# ygiW Protein YgiW in Escherichia coli

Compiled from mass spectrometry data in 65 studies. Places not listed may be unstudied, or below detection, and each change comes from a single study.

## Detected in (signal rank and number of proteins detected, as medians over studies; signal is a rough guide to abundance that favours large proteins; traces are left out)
- cultured cells (Escherichia coli with Escherichia phage hildybeyeler) | rank 57 of 2400 (1 study)
- cultured cells (Escherichia coli with Eggerthella lenta) | rank 77 of 1300 (1 study)
- biofilm | rank 240 of 2100 (2 studies, 210 to 260)
- cultured cells (Escherichia coli with Escherichia virus T7) | rank 370 of 2700 (1 study)
- adhered cells | rank 340 of 1000 (1 study)
- cultured cells | rank 510 of 1700 (55 studies, middle half 160 to 860)
- cultured cells (Escherichia coli with Piromyces finnis) | rank 980 of 1600 (1 study)

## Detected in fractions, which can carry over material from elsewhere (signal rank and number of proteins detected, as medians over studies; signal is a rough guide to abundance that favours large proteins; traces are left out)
- cultured cells, extracellular vesicles | rank 65 of 660 (2 studies, 41 to 89)
- cultured cells, cell surface | rank 71 of 700 (1 study)
- cultured cells, Tris-soluble fraction | rank 150 of 830 (1 study)
- cultured cells, Tris/Triton X-100-soluble fraction | rank 160 of 820 (1 study)
- cultured cells, insoluble fraction | rank 310 of 2000 (2 studies, 110 to 520)
- cultured cells, soluble fraction | rank 620 of 2100 (1 study)

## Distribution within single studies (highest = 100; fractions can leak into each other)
- fractions of cultured cells: Tris/Triton X-100-soluble fraction 100, Tris-soluble fraction 59

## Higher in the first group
- L31 deletion vs wild type [Escherichia coli K-12 MG1655 cells]: 1.6x (n=3)
- fur ryhB double deletion vs wild type, anaerobic growth [uropathogenic Escherichia coli CFT073 cells grown in MOPS glucose minimal medium]: 1.7x (n=3)
- early stationary phase vs exponential phase [Escherichia coli K-12 DH5α cells grown in M9LB medium]: 2.4x (n=3)
- early stationary phase vs exponential phase [OOPS interphase (protein-RNA adducts) from UV-cross-linked Escherichia coli K-12 DH5α cells grown in M9LB medium]: 1.7x (n=3)
- nitroxoline-resistant mutant M7 vs wild type [Escherichia coli ATCC 25922 grown to early stationary phase in Mueller-Hinton broth]: 2.9x (n=4)
- cystobactamid-resistant mutant vs wild type [Escherichia coli clinical isolate 1 cultured to early stationary phase]: 8.1x (n=4)
- cystobactamid-resistant mutant vs wild type [Escherichia coli clinical isolate 2 cultured to early stationary phase]: 11x (n=4)
- cystobactamid-resistant mutant vs wild type [Escherichia coli clinical isolate 3 cultured to early stationary phase]: 3.4x (n=4)
- glucose plus casamino acids vs glucose only, wild type [Escherichia coli BW25113 cells grown in M9 minimal medium]: 1.7x (n=3)
- glucose plus casamino acids vs glucose only, argR deletion [Escherichia coli BW25113 cells grown in M9 minimal medium]: 2.6x (n=3)
- strain LY177 vs strain BW25113, both in glucose [Escherichia coli cells grown in M9 minimal medium]: 1.5x (n=3)
- glucose plus casamino acids vs glucose only, strain LY177 [Escherichia coli cells grown in M9 minimal medium]: 1.5x (n=3)
- tolC ybjP double deletion vs wild type, exponential phase [Escherichia coli BW25113 cells grown in Mueller Hinton broth, exponential phase]: 2.4x (n=3)
- Resc4 expression vs natural metC expression [soluble fraction of E. coli delta metC cells grown in minimal medium to stationary phase]: 2.2x (n=3)
- 0.05 mM IPTG vs no IPTG, phaB plasmid [engineered E. coli strain MX203 cultures]: 2.1x (n=3)
- 0.5 mM IPTG vs no IPTG, phaB plasmid [engineered E. coli strain MX203 cultures]: 1.6x (n=3)
- tsp deletion vs wild type [Escherichia coli K-12 MG1655 cells in late stationary phase LB culture]: 3.8x (n=3)

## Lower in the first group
- dnaKJ deletion vs wild type [Escherichia coli MG1655 cells grown in LB]: 3.9x (n=2)
- dnaKJ and lon deletion vs wild type [Escherichia coli MG1655 cells grown in LB]: 3.5x (n=2)
- 90 min outgrowth vs stationary phase (0 min) [Escherichia coli K-12 cells growing in LB]: 4x (n=2)
- relA spoT double mutant vs wild type [Escherichia coli MG1655 cultures grown to mid-log phase]: 5.1x (n=3)
- sdsR deletion vs wild type [Escherichia coli K-12 MG1655 cells grown in Gutnick minimal medium and nitrogen-starved for 24 h]: 1.6x (n=3)
- hfq deletion vs wild type [Escherichia coli K-12 MG1655 cells grown in Gutnick minimal medium and nitrogen-starved for 24 h]: 4x (n=3)
- 5x rnpA49 amplification vs rnpA49 parent, both at 40 C [Escherichia coli K-12 MG1655 cultures]: 1.4x (n=2)
- tusA deletion vs wild type [Escherichia coli BW25113 cells grown anaerobically in LB with nitrate]: 1.9x (n=3)
- 0.95 mM glyphosate from start (chronic) vs vehicle control [Escherichia coli K-12 MG1655 cultures in minimal medium]: 2.4x (n=3)
- 0.95 mM glyphosate added at 4 h (acute) vs vehicle control [Escherichia coli K-12 MG1655 cultures in minimal medium]: 1.6x (n=3)
- corramycin (0.125x MIC) vs DMSO [Escherichia coli ATCC 25922 cells grown in LB to early stationary phase]: 2.2x (n=4)
- evolved K4Me1 vs K4e parental strain, during mevalonate production [engineered formatotrophic Escherichia coli K4 strains carrying the mevalonate pathway plasmid]: 2.5x (n=4)
- evolved K4Me2 vs K4e parental strain, during mevalonate production [engineered formatotrophic Escherichia coli K4 strains carrying the mevalonate pathway plasmid]: 5.5x (n=4)
- stationary phase (22 h) vs exponential phase (3 h) [Escherichia coli BLR(DE3) cells grown in Luria Bertani broth]: 32x (n=5)

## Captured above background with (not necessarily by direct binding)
- DXPS-ABP 1 adduct pull-down vs biotin control [pull-downs from Escherichia coli MG1655 lysate with immobilized DXPS-ABP 1 adducts]: 49x (n=3, technical repeats)

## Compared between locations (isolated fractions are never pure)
- Tris/Triton X-100-soluble fraction vs Tris-soluble fraction [Escherichia coli K-12 MG1655 cells grown in LB to early stationary phase]: 2.5x higher (n=3)
- outer membrane vesicles vs parent whole bacteria [Escherichia coli cultured cells]: 1.6x higher (n=3)